**guaB, Inosine-5'-monophosphate dehydrogenase in Helicobacter pylori**

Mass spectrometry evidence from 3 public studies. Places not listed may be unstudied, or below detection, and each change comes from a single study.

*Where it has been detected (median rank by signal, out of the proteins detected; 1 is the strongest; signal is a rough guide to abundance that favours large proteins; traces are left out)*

• cultured cells	rank 160 of 1100 (3 studies, 63 to 230)

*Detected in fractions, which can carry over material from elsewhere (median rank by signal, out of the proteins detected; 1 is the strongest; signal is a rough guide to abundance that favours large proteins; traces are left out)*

• cultured cells, shaving supernatant	rank 92 of 800 (1 study)

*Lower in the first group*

• trypsin shaving vs no trypsin, 20 min, unfixed cells [shaving supernatant of live Helicobacter pylori strain J99 cells]: 1.8x (n=4)
• trypsin shaving vs no trypsin, 30 min, unfixed cells [shaving supernatant of live Helicobacter pylori strain J99 cells]: 1.8x (n=4)